Title: Day 2 of NGN2 induction versus undifferentiated human H9 embryonic stem cells: protein changes (1 to 398 of 4778)

H9 human embryonic stem cells with a doxycycline-inducible NGN2 transgene were sampled two days after induction began and compared with uninduced cells. NGN2 is a proneural bHLH transcription factor that can on its own drive stem cells towards an excitatory neuronal fate. The study behind the data examined how the endoplasmic reticulum proteome is reshaped during this conversion.

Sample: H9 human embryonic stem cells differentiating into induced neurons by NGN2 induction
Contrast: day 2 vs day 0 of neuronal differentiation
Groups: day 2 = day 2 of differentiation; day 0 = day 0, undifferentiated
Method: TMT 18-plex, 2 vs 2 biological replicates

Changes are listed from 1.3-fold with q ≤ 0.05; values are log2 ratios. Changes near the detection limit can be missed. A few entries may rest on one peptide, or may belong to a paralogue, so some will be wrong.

Of 8561 proteins tested, 2460 were higher and 2318 lower in “day 2” than in “day 0”.

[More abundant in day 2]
S100A1  +7.2, 2/2 agree
NTRK1  +6.4, 2/2 agree
APOBEC2  +6.0, 2/2 agree
GGT5  +5.9, 2/2 agree
CA4  +5.7, 2/2 agree
UNC45B  +5.6, 2/2 agree
RAB26  +5.6, 2/2 agree
SUSD2  +5.4, 2/2 agree
B4GALNT1  +5.3, 2/2 agree
SLC17A7  +5.1, 2/2 agree
NEUROG2  +4.9, 2/2 agree
CDH15  +4.9, 2/2 agree
IGFN1  +4.9, 2/2 agree
PTGS2  +4.8, 2/2 agree
ARSF  +4.8, 2/2 agree
PTGS1  +4.8, 2/2 agree
GALNT5  +4.7, 2/2 agree
GLIPR2  +4.5, 2/2 agree
MVP  +4.5, 2/2 agree
ARHGEF25  +4.3, 2/2 agree
DLL3  +4.3, 2/2 agree
SLC44A3  +4.3, 2/2 agree
IGFBPL1  +4.2, 2/2 agree
SVIL  +4.1, 2/2 agree
NIM1K  +4.0, 2/2 agree
GATM  +4.0, 2/2 agree
PDLIM4  +4.0, 2/2 agree
ABCD2  +3.9, 2/2 agree
ZNF185  +3.8, 2/2 agree
SLC18A3  +3.8, 2/2 agree
LRFN1  +3.8, 2/2 agree
SLC36A1  +3.8, 2/2 agree
UGT3A1  +3.8, 2/2 agree
PHYHIP  +3.8, 2/2 agree
TRPV4  +3.7, 2/2 agree
STYXL2  +3.7, 2/2 agree
CHRD  +3.6, 2/2 agree
CD248  +3.6, 2/2 agree
PABPC5  +3.6, 2/2 agree
ZEB2  +3.6, 2/2 agree
CD82  +3.6, 2/2 agree
CNTN4  +3.6, 2/2 agree
SYP  +3.6, 2/2 agree
BASP1  +3.5, 2/2 agree
STBD1  +3.5, 2/2 agree
FMN2  +3.5, 2/2 agree
LIMA1  +3.5, 2/2 agree
XIRP1  +3.5, 2/2 agree
DBN1  +3.5, 2/2 agree
PCBP4  +3.5, 2/2 agree
CADM3  +3.5, 2/2 agree
SYNPO  +3.5, 2/2 agree
KCTD12  +3.5, 2/2 agree
PPP1R9A  +3.5, 2/2 agree
PNMA2  +3.4, 2/2 agree
SCML1  +3.4, 2/2 agree
ACTN3  +3.4, 2/2 agree
TMEM132E  +3.4, 2/2 agree
PPP1R9B  +3.4, 2/2 agree
LOXL4  +3.4, 2/2 agree
CHRNB4  +3.4, 2/2 agree
NID2  +3.4, 2/2 agree
MYL4  +3.4, 2/2 agree
KIF19  +3.3, 2/2 agree
ARHGAP9  +3.2, 2/2 agree
GRK5  +3.2, 2/2 agree
CDH10  +3.2, 2/2 agree
INPP1  +3.2, 2/2 agree
PRTG  +3.2, 2/2 agree
MYO18A  +3.2, 2/2 agree
PHC2  +3.2, 2/2 agree
POU3F2  +3.2, 2/2 agree
ALDH1L1  +3.2, 2/2 agree
TRADD  +3.2, 2/2 agree
NGFR  +3.2, 2/2 agree
TMEM120B  +3.1, 2/2 agree
ZBTB18  +3.1, 2/2 agree
NEFL  +3.1, 2/2 agree
SELENOM  +3.1, 2/2 agree
HSPA2  +3.1, 2/2 agree
CMTM7  +3.0, 2/2 agree
MYO7A  +3.0, 2/2 agree
SAT2  +3.0, 2/2 agree
RAPGEF5  +3.0, 2/2 agree
BDNF  +3.0, 2/2 agree
NPR2  +3.0, 2/2 agree
COL5A3  +3.0, 2/2 agree
GREB1L  +2.9, 2/2 agree
PGAM2  +2.9, 2/2 agree
CDC25B  +2.9, 2/2 agree
SEMA6B  +2.9, 2/2 agree
SRL  +2.9, 2/2 agree
KCNN3  +2.9, 2/2 agree
PDGFRA  +2.9, 2/2 agree
FIGNL2  +2.9, 2/2 agree
ATP2A1  +2.9, 2/2 agree
TPPP3  +2.9, 2/2 agree
EBF3  +2.9, 2/2 agree
TP53I11  +2.9, 2/2 agree
AMH  +2.9, 2/2 agree
E2F1  +2.8, 2/2 agree
BHMT  +2.8, 2/2 agree
TSPAN15  +2.8, 2/2 agree
CORO2B  +2.8, 2/2 agree
SPTBN2  +2.8, 2/2 agree
PPP1R14A  +2.7, 2/2 agree
KHDRBS2  +2.7, 2/2 agree
RIN2  +2.7, 2/2 agree
MAP1A  +2.7, 2/2 agree
PLXNA2  +2.7, 2/2 agree
MYLK  +2.7, 2/2 agree
KCTD8  +2.7, 2/2 agree
LYST  +2.6, 2/2 agree
ELOVL2  +2.6, 2/2 agree
SYTL4  +2.6, 2/2 agree
AGT  +2.6, 2/2 agree
MFAP4  +2.6, 2/2 agree
KLHL29  +2.6, 2/2 agree
LIMCH1  +2.6, 2/2 agree
PPP1R18  +2.6, 2/2 agree
HRC  +2.6, 2/2 agree
PALMD  +2.6, 2/2 agree
ATP6V1G2  +2.6, 2/2 agree
ZEB1  +2.6, 2/2 agree
PRKCE  +2.6, 2/2 agree
HES6  +2.6, 2/2 agree
P4HA2  +2.6, 2/2 agree
SH3GL2  +2.6, 2/2 agree
NPTX2  +2.6, 2/2 agree
NDRG1  +2.5, 2/2 agree
ACTN4  +2.5, 2/2 agree
FOXP2  +2.5, 2/2 agree
MCOLN3  +2.5, 2/2 agree
CDKN2C  +2.5, 2/2 agree
ROR2  +2.5, 2/2 agree
ABAT  +2.5, 2/2 agree
LRRC8C  +2.5, 2/2 agree
GBP2  +2.5, 2/2 agree
CBFA2T2  +2.5, 2/2 agree
ASMTL  +2.5, 2/2 agree
MELTF  +2.5, 2/2 agree
RAB8B  +2.5, 2/2 agree
DGCR6  +2.5, 2/2 agree
ZHX3  +2.4, 2/2 agree
ERFE  +2.4, 2/2 agree
VWA5B2  +2.4, 2/2 agree
TGFB2  +2.4, 2/2 agree
SLC12A2  +2.4, 2/2 agree
TTLL7  +2.4, 2/2 agree
AHNAK  +2.4, 2/2 agree
OTULINL  +2.4, 2/2 agree
TUBA4A  +2.4, 2/2 agree
EBF1  +2.4, 2/2 agree
MPP7  +2.4, 2/2 agree
ATP2A3  +2.4, 2/2 agree
MAN2B2  +2.4, 2/2 agree
NAP1L5  +2.4, 2/2 agree
ASS1  +2.4, 2/2 agree
CADM1  +2.4, 2/2 agree
CRACD  +2.4, 2/2 agree
STX1A  +2.3, 2/2 agree
CYP7B1  +2.3, 2/2 agree
NCALD  +2.3, 2/2 agree
ANKRD44  +2.3, 2/2 agree
SLC25A20  +2.3, 2/2 agree
LAMA2  +2.3, 2/2 agree
NCAM1  +2.3, 2/2 agree
ORMDL3  +2.3, 2/2 agree
AFAP1  +2.3, 2/2 agree
PURA  +2.3, 2/2 agree
PPP2R5B  +2.3, 2/2 agree
PPP1R3E  +2.3, 2/2 agree
CERCAM  +2.3, 2/2 agree
ABCA5  +2.3, 2/2 agree
NUDT18  +2.3, 2/2 agree
CNTN3  +2.3, 2/2 agree
SMPD1  +2.3, 2/2 agree
FBXL16  +2.3, 2/2 agree
PLD3  +2.3, 2/2 agree
NUMBL  +2.3, 2/2 agree
SUSD5  +2.3, 2/2 agree
EYA4  +2.3, 2/2 agree
GNAZ  +2.2, 2/2 agree
SETD7  +2.2, 2/2 agree
GAA  +2.2, 2/2 agree
APBB3  +2.2, 2/2 agree
SCD5  +2.2, 2/2 agree
PRRT1  +2.2, 2/2 agree
TPPP  +2.2, 2/2 agree
NIN  +2.2, 2/2 agree
DNM1  +2.2, 2/2 agree
KCNB2  +2.2, 2/2 agree
HCFC2  +2.2, 2/2 agree
PRX  +2.2, 2/2 agree
TIAM2  +2.2, 2/2 agree
FUCA1  +2.2, 2/2 agree
NEFM  +2.2, 2/2 agree
SIPA1L2  +2.2, 2/2 agree
PDZRN3  +2.2, 2/2 agree

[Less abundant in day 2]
NFE2L3  -6.0, 2/2 agree
FGFBP3  -5.7, 2/2 agree
RND3  -5.4, 2/2 agree
KLHDC7A  -5.2, 2/2 agree
PHF13  -4.9, 2/2 agree
ANOS1  -4.8, 2/2 agree
CHLSN  -4.5, 2/2 agree
RARRES2  -4.5, 2/2 agree
CRIPTO  -4.4, 2/2 agree
ZSCAN10  -4.4, 2/2 agree
LEFTY2  -4.3, 2/2 agree
CCND1  -4.3, 2/2 agree
DNMT3B  -4.3, 2/2 agree
KDR  -4.2, 2/2 agree
COA6  -3.9, 2/2 agree
DUSP6  -3.9, 2/2 agree
NSG1  -3.8, 2/2 agree
L1TD1  -3.7, 2/2 agree
VCAN  -3.7, 2/2 agree
RIPOR2  -3.6, 2/2 agree
STEAP3  -3.6, 2/2 agree
SLC38A2  -3.6, 2/2 agree
VRTN  -3.6, 2/2 agree
PLPP2  -3.6, 2/2 agree
PRDM14  -3.6, 2/2 agree
CHGA  -3.5, 2/2 agree
PCDH1  -3.5, 2/2 agree
LARGE2  -3.5, 2/2 agree
NTS  -3.4, 2/2 agree
TOR4A  -3.4, 2/2 agree
PDZD4  -3.4, 2/2 agree
ZIC2  -3.3, 2/2 agree
MMP25  -3.3, 2/2 agree
GJA1  -3.2, 2/2 agree
RAB17  -3.1, 2/2 agree
GAL  -3.1, 2/2 agree
SYT6  -3.1, 2/2 agree
SLC1A3  -3.0, 2/2 agree
CDH3  -3.0, 2/2 agree
SFRP2  -3.0, 2/2 agree
PODXL  -3.0, 2/2 agree
PMEL  -3.0, 2/2 agree
RASGRP2  -3.0, 2/2 agree
GRHL2  -3.0, 2/2 agree
SALL2  -3.0, 2/2 agree
APOBEC3B  -3.0, 2/2 agree
OCLN  -2.9, 2/2 agree
LPL  -2.9, 2/2 agree
EPCAM  -2.9, 2/2 agree
DPPA4  -2.9, 2/2 agree
MID1IP1  -2.8, 2/2 agree
SOX2  -2.8, 2/2 agree
NLGN4X  -2.8, 2/2 agree
GPATCH4  -2.8, 2/2 agree
ESRP1  -2.8, 2/2 agree
NLGN3  -2.8, 2/2 agree
VGF  -2.7, 2/2 agree
PLXDC2  -2.7, 2/2 agree
FRAS1  -2.6, 2/2 agree
C6orf132  -2.6, 2/2 agree
VLDLR  -2.6, 2/2 agree
FAM83G  -2.6, 2/2 agree
JARID2  -2.6, 2/2 agree
PCSK9  -2.5, 2/2 agree
B3GALT1  -2.5, 2/2 agree
PHC1  -2.5, 2/2 agree
CD74  -2.5, 2/2 agree
CCDC61  -2.5, 2/2 agree
CCDC141  -2.5, 2/2 agree
NOLC1  -2.5, 2/2 agree
FGF2  -2.5, 2/2 agree
HMOX1  -2.5, 2/2 agree
COCH  -2.4, 2/2 agree
FAM83F  -2.4, 2/2 agree
CDC34  -2.4, 2/2 agree
ITGB5  -2.4, 2/2 agree
NOTCH3  -2.4, 2/2 agree
RBM47  -2.4, 2/2 agree
ZNF483  -2.4, 2/2 agree
PLPPR3  -2.4, 2/2 agree
PTPRZ1  -2.4, 2/2 agree
GALNT3  -2.4, 2/2 agree
MAPK6  -2.4, 2/2 agree
SARG  -2.3, 2/2 agree
ZNF836  -2.3, 2/2 agree
QPCT  -2.3, 2/2 agree
IFITM3  -2.3, 2/2 agree
TNC  -2.3, 2/2 agree
SPRY4  -2.3, 2/2 agree
TLE1  -2.3, 2/2 agree
TPM1  -2.3, 2/2 agree
ARHGAP23  -2.3, 2/2 agree
EIF4E1B  -2.3, 2/2 agree
TAGLN  -2.3, 2/2 agree
DDR1  -2.3, 2/2 agree
YEATS4  -2.3, 2/2 agree
PAWR  -2.3, 2/2 agree
SEMA6A  -2.3, 2/2 agree
COL12A1  -2.3, 2/2 agree
ST14  -2.2, 2/2 agree
PRPF38B  -2.2, 2/2 agree
DPEP1  -2.2, 2/2 agree
ITGA6  -2.2, 2/2 agree
EIF2AK2  -2.2, 2/2 agree
ST6GAL1  -2.2, 2/2 agree
TTYH1  -2.2, 2/2 agree
FBLIM1  -2.2, 2/2 agree
CYB561  -2.2, 2/2 agree
KNOP1  -2.2, 2/2 agree
ZNF532  -2.2, 2/2 agree
ADGRB1  -2.2, 2/2 agree
HSD11B2  -2.2, 2/2 agree
ELMO3  -2.2, 2/2 agree
FN1  -2.2, 2/2 agree
IDO1  -2.2, 2/2 agree
RPL22L1  -2.2, 2/2 agree
CNN1  -2.1, 2/2 agree
RBPMS2  -2.1, 2/2 agree
NAT2  -2.1, 2/2 agree
FAR2  -2.1, 2/2 agree
ATP5PF  -2.1, 2/2 agree
DCLK1  -2.1, 2/2 agree
PTPN13  -2.1, 2/2 agree
GULP1  -2.1, 2/2 agree
PRSS8  -2.1, 2/2 agree
ANXA1  -2.0, 2/2 agree
SPINT1  -2.0, 2/2 agree
ERBB3  -2.0, 2/2 agree
FOXO1  -2.0, 2/2 agree
LYAR  -2.0, 2/2 agree
SBK1  -2.0, 2/2 agree
SLC6A15  -2.0, 2/2 agree
ZNF496  -2.0, 2/2 agree
CLDN6  -2.0, 2/2 agree
LDLR  -2.0, 2/2 agree
PPRC1  -2.0, 2/2 agree
TNFAIP2  -2.0, 2/2 agree
IRF2BPL  -2.0, 2/2 agree
DNAJB6  -2.0, 2/2 agree
SORL1  -2.0, 2/2 agree
SHANK2  -2.0, 2/2 agree
ABCF1  -2.0, 2/2 agree
PARP8  -2.0, 2/2 agree
ERBB2  -2.0, 2/2 agree
SPON1  -2.0, 2/2 agree
EPHA7  -2.0, 2/2 agree
COL18A1  -2.0, 2/2 agree
PRR5-ARHGAP8  -1.9, 2/2 agree
JPH1  -1.9, 2/2 agree
EPS8L1  -1.9, 2/2 agree
CDC42EP3  -1.9, 2/2 agree
POLR3G  -1.9, 2/2 agree
DSG2  -1.9, 2/2 agree
CYP2S1  -1.9, 2/2 agree
NAT10  -1.9, 2/2 agree
BCAR3  -1.9, 2/2 agree
RBM19  -1.9, 2/2 agree
ITM2C  -1.9, 2/2 agree
THBS1  -1.9, 2/2 agree
CCL26  -1.9, 2/2 agree
PPM1H  -1.9, 2/2 agree
LRATD2  -1.9, 2/2 agree
FBL  -1.9, 2/2 agree
CDCA5  -1.9, 2/2 agree
AEBP1  -1.9, 2/2 agree
ZNF121  -1.9, 2/2 agree
PPL  -1.9, 2/2 agree
JADE1  -1.9, 2/2 agree
PLTP  -1.9, 2/2 agree
APP  -1.9, 2/2 agree
TC2N  -1.9, 2/2 agree
LCK  -1.9, 2/2 agree
SORBS2  -1.8, 2/2 agree
KCTD14  -1.8, 2/2 agree
KDM2B  -1.8, 2/2 agree
SALL4  -1.8, 2/2 agree
PARP14  -1.8, 2/2 agree
B4GALT5  -1.8, 2/2 agree
NOP10  -1.8, 2/2 agree
CAVIN3  -1.8, 2/2 agree
MYCN  -1.8, 2/2 agree
CDC123  -1.8, 2/2 agree
SCG3  -1.8, 2/2 agree
TMEM59L  -1.8, 2/2 agree
TMT1A  -1.8, 2/2 agree
FLT1  -1.8, 2/2 agree
UBE2I  -1.8, 2/2 agree
RNF138  -1.8, 2/2 agree
ZBTB3  -1.8, 2/2 agree
UTP20  -1.8, 2/2 agree
ALKBH1  -1.8, 2/2 agree
CYTH2  -1.8, 2/2 agree
OLFM2  -1.8, 2/2 agree
RAB19  -1.8, 2/2 agree
HEATR1  -1.7, 2/2 agree
RIMS2  -1.7, 2/2 agree
DUSP16  -1.7, 2/2 agree
EPPK1  -1.7, 2/2 agree
KCMF1  -1.7, 2/2 agree

Pluripotency-associated proteins such as CRIPTO, LEFTY2, PRDM14, DNMT3B and L1TD1 drop 12- to 21-fold. Several proteins not typical of mature neurons, such as S100A1, APOBEC2 and UNC45B, rise strongly at this stage alongside NGN2 targets like NTRK1 and DLL3. Some neuroendocrine proteins, chromogranin-A and neurotensin, fall, so these cells are in a transitional state.